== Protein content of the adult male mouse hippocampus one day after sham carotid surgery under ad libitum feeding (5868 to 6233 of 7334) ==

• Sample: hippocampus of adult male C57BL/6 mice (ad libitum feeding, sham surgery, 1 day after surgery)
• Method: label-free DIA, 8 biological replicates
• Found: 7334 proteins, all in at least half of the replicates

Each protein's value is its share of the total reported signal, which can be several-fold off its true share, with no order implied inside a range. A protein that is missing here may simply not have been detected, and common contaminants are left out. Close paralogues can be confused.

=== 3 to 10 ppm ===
Aamp (Angio-associated migratory protein); Abcb6 (ATP-binding cassette sub-family B member 6); Abcg4 (ATP-binding cassette subfamily G member 4); Abl1 (Tyrosine-protein kinase ABL1); Abtb2 (Ankyrin repeat and BTB/POZ domain-containing protein 2); Actmap (Actin maturation protease); Adam9 (Disintegrin and metalloproteinase domain-containing protein 9); Adipor1 (Adiponectin receptor protein 1); Afap1 (Actin filament-associated protein 1); Ago3 (Protein argonaute-3); Ajap1 (Adherens junction-associated protein 1); Akap6 (A kinase (PRKA) anchor protein 6); Akap9 (A-kinase anchor protein 9); Aldoart1 (Fructose-bisphosphate aldolase).
Amot (Angiomotin); Anapc7 (Anaphase-promoting complex subunit 7); Ankle2 (Ankyrin repeat and LEM domain-containing protein 2); Ankrd13a (Ankyrin repeat domain-containing protein 13A); Ankrd27 (Ankyrin repeat domain-containing protein 27); Antkmt (Adenine nucleotide translocase lysine N-methyltransferase); Anxa1 (Annexin A1); Aoc3 (Amine oxidase [copper-containing] 3); Ap4b1 (AP-4 complex subunit beta-1); Ap4s1 (AP-4 complex subunit sigma-1); Apoh (Beta-2-glycoprotein 1); Ascc3 (Activating signal cointegrator 1 complex subunit 3); Atg4c (Cysteine protease ATG4C); Atpaf2 (ATP synthase mitochondrial F1 complex assembly factor 2).
Aven (Cell death regulator Aven); B9d2 (B9 domain-containing protein 2); Baiap3 (BAI1-associated protein 3); Bbs2 (BBSome complex member BBS2); Bet1 (BET1 homolog); Birc2 (Baculoviral IAP repeat-containing protein 2); Bloc1s4 (Biogenesis of lysosome-related organelles complex 1 subunit 4); Bmpr1a (Bone morphogenetic protein receptor type-1A); Bod1l (Biorientation of chromosomes in cell division protein 1-like 1); Brd3 (Bromodomain-containing protein 3); Brinp3 (BMP/retinoic acid-inducible neural-specific protein 3); Btd (Biotinidase); Cbfb (Core-binding factor subunit beta); Cbr2 (Carbonyl reductase [NADPH] 2).
Cbx4 (E3 SUMO-protein ligase CBX4); Ccdc134 (Coiled-coil domain-containing protein 134); Ccdc141 (Coiled-coil domain-containing protein 141); Ccdc28a (Coiled-coil domain containing 28A); Ccn3 (CCN family member 3); Cd34 (Hematopoietic progenitor cell antigen CD34); Cdc123 (Translation initiation factor eIF2 assembly protein); Cdc26 (Anaphase-promoting complex subunit CDC26); Cdc34 (Ubiquitin-conjugating enzyme E2 R1); Cdc40 (Pre-mRNA-processing factor 17); Cdk19 (Cyclin-dependent kinase 19); Cdk5r1 (Cyclin-dependent kinase 5 activator 1); Cdk5r2 (Cyclin-dependent kinase 5 activator 2); Celf6 (CUGBP Elav-like family member 6).
Chac2 (Putative glutathione-specific gamma-glutamylcyclotransferase 2); Chchd7 (Coiled-coil-helix-coiled-coil-helix domain-containing protein 7); Chmp1a (Charged multivesicular body protein 1a); Ciao2a (Cytosolic iron-sulfur assembly component 2A); Clip4 (CAP-Gly domain-containing linker protein 4); Cobl (Protein cordon-bleu); Cog3 (Conserved oligomeric Golgi complex subunit 3); Col15a1 (Collagen alpha-1(XV) chain); Colgalt1 (Procollagen galactosyltransferase 1); Commd4 (COMM domain-containing protein 4); Commd9 (COMM domain-containing protein 9); Coq4 (Ubiquinone biosynthesis protein COQ4 homolog, mitochondrial); Cpne9 (Copine-9); Ctr9 (RNA polymerase-associated protein CTR9 homolog).
Cuedc1 (CUE domain-containing protein 1); Cwc22 (Pre-mRNA-splicing factor CWC22 homolog); Dcaf5 (DDB1- and CUL4-associated factor 5); Dchs1 (Protocadherin-16); Dcp1a (mRNA-decapping enzyme 1A); Ddx25 (ATP-dependent RNA helicase DDX25); Deptor (DEP domain-containing mTOR-interacting protein); Dhcr24 (Delta(24)-sterol reductase); Dhfr (Dihydrofolate reductase); Diablo (Diablo IAP-binding mitochondrial protein); Dlg5 (Disks large homolog 5); Dmap1 (DNA methyltransferase 1-associated protein 1); Dnajc15 (DnaJ homolog subfamily C member 15); Dock2 (Dedicator of cytokinesis protein 2).
Dpf2 (Zinc finger protein ubi-d4); Dscam (Cell adhesion molecule DSCAM); Dusp12 (Dual specificity protein phosphatase 12); Dxo (Decapping and exoribonuclease protein); Eef1akmt1 (EEF1A lysine methyltransferase 1); Eif2ak2 (Interferon-induced, double-stranded RNA-activated protein kinase); Enc1 (Ectoderm-neural cortex protein 1); Entpd3 (Ectonucleoside triphosphate diphosphohydrolase 3); Epb41l4b (Band 4.1-like protein 4B); Ephb1 (Ephrin type-B receptor 1); Ephb6 (Ephrin type-B receptor 6); Eral1 (GTPase Era, mitochondrial); Erap1 (Endoplasmic reticulum aminopeptidase 1); Erbb4 (Receptor tyrosine-protein kinase erbB-4).
Exosc10 (Exosome complex component 10); Exosc6 (Exosome complex component MTR3); Exosc7 (Exosome complex exonuclease RRP42); Fam234a (Protein FAM234A); Fbln1 (Fibulin-1); Fbxo38 (F-box only protein 38); Fbxo44 (F-box only protein 44); Fkbp10 (Peptidyl-prolyl cis-trans isomerase FKBP10); Fmo5 (Flavin-containing monooxygenase 5); Foxg1 (Forkhead box protein G1); Foxred1 (FAD-dependent oxidoreductase domain-containing protein 1); Frmd5 (FERM domain-containing protein 5); Fut11 (GDP-fucose protein O-fucosyltransferase 4); Fut8 (Alpha-(1,6)-fucosyltransferase).
Fzd2 (Frizzled-2); Galt (Galactose-1-phosphate uridylyltransferase); Gatad2a (Transcriptional repressor p66 alpha); Gatc (Glutamyl-tRNA(Gln) amidotransferase subunit C, mitochondrial); Gdpd5 (Glycerophosphodiester phosphodiesterase domain-containing protein 5); Gemin2 (Gem-associated protein 2); Gemin4 (Gem (Nuclear organelle) associated protein 4); Gemin7 (Gem-associated protein 7); Gfra2 (GDNF family receptor alpha-2); Git2 (ARF GTPase-activating protein GIT2); Gjb6 (Gap junction beta-6 protein); Gjc3 (Gap junction gamma-3 protein); Gm32717 (Predicted gene, 32717); Gm56451 (Predicted gene, 56451).
Gorab (RAB6-interacting golgin); Gpam (Glycerol-3-phosphate acyltransferase 1, mitochondrial); Gpld1 (Phosphatidylinositol-glycan-specific phospholipase D); Gpr155 (Lysosomal cholesterol signaling protein); Gpx7 (Glutathione peroxidase 7); Gstm2 (Glutathione S-transferase Mu 2); Gtdc1 (tRNA-queuosine alpha-mannosyltransferase); Gtf2e1 (General transcription factor IIE subunit 1); Gtf3c4 (General transcription factor 3C polypeptide 4); H2-Q10 (H-2 class I histocompatibility antigen, Q10 alpha chain); Heca (Hdc homolog, cell cycle regulator); Hectd2 (Probable E3 ubiquitin-protein ligase HECTD2); Heph (Hephaestin); Hexim1 (Protein HEXIM1).
Hgh1 (Protein HGH1 homolog); Hpgds (Hematopoietic prostaglandin D synthase); Ifit1 (Antiviral innate immune response effector IFIT1); Ift25 (Intraflagellar transport protein 25 homolog); Ift46 (Intraflagellar transport protein 46 homolog); Igdcc4 (Immunoglobulin superfamily DCC subclass member 4); Igfbp5 (Insulin-like growth factor-binding protein 5); Inmt (Indolethylamine N-methyltransferase); Inpp5e (Phosphatidylinositol polyphosphate 5-phosphatase type IV); Inpp5k (Inositol polyphosphate 5-phosphatase K); Ints1 (Integrator complex subunit 1); Ints7 (Integrator complex subunit 7); Ints9 (Integrator complex subunit 9); Ipo8 (Importin-8).
Itgb4 (Integrin beta-4); Itih4 (Inter alpha-trypsin inhibitor, heavy chain 4); Kank2 (KN motif and ankyrin repeat domain-containing protein 2); Kazn (Kazrin); Kbtbd7 (Kelch repeat and BTB (POZ) domain containing 7); Kcnj9 (G protein-activated inward rectifier potassium channel 3); Kcnq3 (Potassium voltage-gated channel subfamily KQT member 3); Kctd17 (Potassium channel tetramerisation domain containing 17); Kctd5 (BTB/POZ domain-containing protein KCTD5); Kirrel3 (Kin of IRRE-like protein 3); Klhdc7a (Kelch domain-containing protein 7A); Klhl2 (Kelch-like protein 2); Kptn (KICSTOR complex protein kaptin); Lbhd2 (LBH domain containing 2).
Leo1 (RNA polymerase-associated protein LEO1); Lgi4 (Leucine-rich repeat LGI family member 4); Lias (Lipoyl synthase, mitochondrial); Lingo3 (Leucine-rich repeat and immunoglobulin-like domain-containing nogo receptor-interacting protein 3); Lpar1 (Lysophosphatidic acid receptor 1); Lpin2 (Phosphatidate phosphatase LPIN2); Lrch3 (DISP complex protein LRCH3); Lrp4 (Low-density lipoprotein receptor-related protein 4); Ltf (Lactotransferrin); Map3k11 (Mitogen-activated protein kinase kinase kinase 11); Mapda (N6-Methyl-AMP deaminase); Mapkap1 (Target of rapamycin complex 2 subunit MAPKAP1); Med1 (Mediator of RNA polymerase II transcription subunit 1); Med16 (Mediator of RNA polymerase II transcription subunit 16).
Med24 (Mediator of RNA polymerase II transcription subunit 24); Megf8 (Multiple epidermal growth factor-like domains protein 8); Men1 (Menin); Mest (Mesoderm-specific transcript protein); Mid1ip1 (Mid1-interacting protein 1); Mkrn2 (E3 ubiquitin-protein ligase makorin-2); Mnat1 (CDK-activating kinase assembly factor MAT1); Moap1 (Modulator of apoptosis 1); Mrm1 (rRNA methyltransferase 1, mitochondrial); Mrpl32 (Large ribosomal subunit protein bL32m); Msl1 (Male-specific lethal 1 homolog); Mtcl1 (Microtubule cross-linking factor 1); Mthfd2l (Bifunctional methylenetetrahydrofolate dehydrogenase/cyclohydrolase 2, mitochondrial); Myo1e (Unconventional myosin-Ie).
Myof (Myoferlin); Nasp (Nuclear autoantigenic sperm protein); Nat10 (RNA cytidine acetyltransferase); Nek6 (Serine/threonine-protein kinase Nek6); Neurl1 (E3 ubiquitin-protein ligase NEURL1); Nfyc (Nuclear transcription factor Y subunit gamma); Nme7 (Nucleoside diphosphate kinase homolog 7); Nol6 (Nucleolar protein 6); Nop2 (28S rRNA (cytosine-C(5))-methyltransferase); Nphp1 (Nephrocystin-1); Nr2c2 (Nuclear receptor subfamily 2 group C member 2); Nr3c1 (Glucocorticoid receptor); Nrbf2 (Nuclear receptor-binding factor 2); Nrf1 (Nuclear respiratory factor 1).
Nsg1 (Neuronal vesicle trafficking-associated protein 1); Ogfr (Opioid growth factor receptor); Optn (Optineurin); Osbpl3 (Oxysterol-binding protein-related protein 3); P4ha1 (Prolyl 4-hydroxylase subunit alpha-1); Pabir1 (P2R1A-PPP2R2A-interacting phosphatase regulator 1); Pak4 (Serine/threonine-protein kinase PAK 4); Palld (Palladin); Pank1 (Pantothenate kinase 1); Parp12 (Protein mono-ADP-ribosyltransferase PARP12); Parvb (Beta-parvin); Pcdha7 (Protocadherin alpha-7); Pcdhgc3 (Protocadherin gamma C3); Pde11a (Dual 3',5'-cyclic-AMP and -GMP phosphodiesterase 11A).
Pdlim3 (PDZ and LIM domain protein 3); Pds5a (Sister chromatid cohesion protein PDS5 homolog A); Peg3 (Paternally-expressed gene 3 protein); Pelo (Protein pelota homolog); Pex1 (Peroxisomal ATPase PEX1); Pex3 (Peroxisomal biogenesis factor 3); Pex7 (Peroxisomal targeting signal 2 receptor); Phactr2 (Phosphatase and actin regulator); Phip (PH-interacting protein); Phyhd1 (Phytanoyl-CoA dioxygenase domain-containing protein 1); Pias1 (E3 SUMO-protein ligase PIAS1); Pik3cb (Phosphatidylinositol 4,5-bisphosphate 3-kinase catalytic subunit beta isoform); Plcd3 (1-phosphatidylinositol 4,5-bisphosphate phosphodiesterase delta-3); Pld1 (Phospholipase D1).
Plpp4 (Phospholipid phosphatase 4); Podxl (Podocalyxin); Pop1 (Processing of 1, ribonuclease P/MRP family, (S. cerevisiae)); Pou3f1 (POU domain, class 3, transcription factor 1); Ppie (Peptidyl-prolyl cis-trans isomerase E); Ppil3 (Peptidyl-prolyl cis-trans isomerase-like 3); Ppil4 (Peptidyl-prolyl cis-trans isomerase-like 4); Ppip5k2 (Inositol hexakisphosphate and diphosphoinositol-pentakisphosphate kinase 2); Ppp4r1 (Serine/threonine-protein phosphatase 4 regulatory subunit 1); Prkg1 (cGMP-dependent protein kinase 1); Prmt3 (Protein arginine N-methyltransferase 3); Prpf38a (Pre-mRNA-splicing factor 38A); Prpf38b (Pre-mRNA-splicing factor 38B); Prpf40b (Pre-mRNA-processing factor 40 homolog B).
Psme3ip1 (PSME3-interacting protein); Ptpn2 (Tyrosine-protein phosphatase non-receptor type 2); Pusl1 (tRNA pseudouridine synthase-like 1); Q8BZJ8 (Uncharacterized protein C8orf34 homolog); R3hcc1 (R3H and coiled-coil domain-containing protein 1); Rab36 (Ras-related protein Rab-36); Ralgps1 (Ras-specific guanine nucleotide-releasing factor RalGPS1); Ranbp10 (Ran-binding protein 10); Rasip1 (Ras-interacting protein 1); Rbm5 (RNA-binding protein 5); Rbx1 (E3 ubiquitin-protein ligase RBX1); Rela (Transcription factor p65); Rft1 (Man(5)GlcNAc(2)-PP-dolichol translocation protein RFT1); Rgma (Repulsive guidance molecule A).
Rgs8 (Regulator of G-protein signaling 8); Rhobtb2 (Rho-related BTB domain-containing protein 2); Rigi (Antiviral innate immune response receptor RIG-I); Rnf130 (E3 ubiquitin-protein ligase RNF130); Rnf213 (E3 ubiquitin-protein ligase RNF213); Rpp25l (Ribonuclease P protein subunit p25-like protein); Rpusd3 (Mitochondrial mRNA pseudouridine synthase Rpusd3); Rragd (Ras-related GTP-binding protein D); Rsf1 (Remodeling and spacing factor 1); Rtn2 (Reticulon-2); Rusc2 (AP-4 complex accessory subunit RUSC2); Scaf4 (SR-related and CTD-associated factor 4); Scap (Sterol regulatory element-binding protein cleavage-activating protein); Sdhaf4 (Succinate dehydrogenase assembly factor 4, mitochondrial).
Sec14l3 (SEC14-like 3 (S. cerevisiae)); Sec61a2 (Protein transport protein Sec61 subunit alpha isoform 2); Senp7 (Sentrin-specific protease 7); Setd1a (Histone-lysine N-methyltransferase SETD1A); Sgf29 (SAGA-associated factor 29); Shpk (Sedoheptulokinase); Shtn1 (Shootin-1); Sin3b (Paired amphipathic helix protein Sin3b); Sipa1 (Signal-induced proliferation-associated protein 1); Slc13a3 (Na(+)/dicarboxylate cotransporter 3); Slc18a3 (Vesicular acetylcholine transporter); Slc22a4 (Solute carrier family 22 member 4); Slc25a15 (Mitochondrial ornithine transporter 1); Slc25a33 (Solute carrier family 25 member 33).
Slc25a35 (Solute carrier family 25 member 35); Slc27a2 (Long-chain fatty acid transport protein 2); Slc38a2 (Sodium-coupled neutral amino acid symporter 2); Slc6a13 (Sodium- and chloride-dependent GABA transporter 2); Slc7a10 (Asc-type amino acid transporter 1); Slit2 (Slit homolog 2 protein); Smap (Small acidic protein); Smg8 (Nonsense-mediated mRNA decay factor SMG8); Smim20 (Small integral membrane protein 20); Snrnp27 (U4/U6.U5 small nuclear ribonucleoprotein 27 kDa protein); Sos2 (Son of sevenless homolog 2); Sowahc (Ankyrin repeat domain-containing protein SOWAHC); Sppl2b (Signal peptide peptidase-like 2B); Srd5a3 (Polyprenal reductase).
Srek1 (Splicing regulatory glutamine/lysine-rich protein 1); Srrm1 (Serine/arginine repetitive matrix protein 1); Ssh3 (Protein phosphatase Slingshot homolog 3); Stag2 (Cohesin subunit SA-2); Stard5 (StAR-related lipid transfer protein 5); Sugp1 (SURP and G-patch domain-containing protein 1); Sun2 (SUN domain-containing protein 2); Susd2 (Sushi domain-containing protein 2); Synj2 (Synaptojanin-2); Sypl1 (Synaptophysin-like protein 1); Taf15 (TAF15 RNA polymerase II, TATA box binding protein (TBP)-associated factor); Tbl3 (Transducin beta-like protein 3); Terf2ip (Telomeric repeat-binding factor 2-interacting protein 1); Tgoln1 (Trans-Golgi network integral membrane protein 1).
Thrsp (Thyroid hormone-inducible hepatic protein); Tlnrd1 (Talin rod domain-containing protein 1); Tmem106b (Transmembrane protein 106B); Tmem109 (Voltage-gated monoatomic cation channel TMEM109); Tmem119 (Transmembrane protein 119); Tmem151a (Transmembrane protein 151A); Tmem192 (Transmembrane protein 192); Tmem222 (Transmembrane protein 222); Tmem245 (Transmembrane protein 245); Tmem260 (Protein O-mannosyl-transferase TMEM260); Tmem62 (Transmembrane protein 62); Tmod3 (Tropomodulin-3); Tnfaip8 (Tumor necrosis factor alpha-induced protein 8); Tor2a (Torsin-2A).
Trhr (Thyrotropin-releasing hormone receptor); Trip11 (Thyroid hormone receptor interactor 11); Trir (Telomerase RNA component interacting RNase); Trmt1 (tRNA (guanine(26)-N(2))-dimethyltransferase); Tsc22d2 (TSC22 domain family protein 2); Tut1 (Speckle targeted PIP5K1A-regulated poly(A) polymerase); Ubl3 (Ubiquitin-like protein 3); Ubtd2 (Ubiquitin domain-containing protein 2); Ugcg (Ceramide glucosyltransferase); Unc45a (Protein unc-45 homolog A); Unc79 (Protein unc-79 homolog); Usp13 (Ubiquitin carboxyl-terminal hydrolase 13); Usp30 (Ubiquitin carboxyl-terminal hydrolase 30); Usp54 (Ubiquitin carboxyl-terminal hydrolase 54).
Usp6nl (USP6 N-terminal-like protein); Vangl2 (Vang-like protein 2); Wapl (Wings apart-like protein homolog); Wls (Protein wntless homolog); Xkr6 (XK-related protein 6); Xpr1 (Solute carrier family 53 member 1); Xrcc5 (X-ray repair cross-complementing protein 5); Ythdf2 (YTH domain-containing family protein 2); Yy1 (Transcriptional repressor protein YY1); Zbtb20 (Zinc finger and BTB domain-containing protein 20); Zc3h18 (Zinc finger CCCH domain-containing protein 18); Zdhhc8 (Palmitoyltransferase ZDHHC8); Zkscan16 (Zinc finger with KRAB and SCAN domains 16); Zmat4 (Zinc finger matrin-type protein 4).
Zmiz1 (Zinc finger MIZ domain-containing protein 1); Znf598 (E3 ubiquitin-protein ligase ZNF598).